== similar to RIKEN cDNA 2310035C23 (RGD1307235), Rattus norvegicus ==

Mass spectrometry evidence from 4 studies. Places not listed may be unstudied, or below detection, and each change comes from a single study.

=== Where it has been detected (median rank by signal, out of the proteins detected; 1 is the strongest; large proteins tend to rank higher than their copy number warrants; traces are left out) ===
- neurointermediate lobe of pituitary  rank 600 of 7800 (1 study)
- spermatocytes  rank 990 of 4300 (1 study)
- spermatids  rank 1100 of 4200 (1 study)
- Sertoli cells  rank 2000 of 4400 (1 study)
- cardiomyocytes  rank 2800 of 5500 (1 study)
- left atrium  rank 2900 of 5600 (1 study)
- right atrium  rank 3100 of 5700 (1 study)
- left ventricle  rank 3300 of 5400 (1 study)
- right ventricle  rank 3600 of 5300 (1 study)

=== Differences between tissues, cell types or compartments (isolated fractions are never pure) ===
- left atrium vs left ventricle — heart tissue of rats — 1.6x higher (n=3)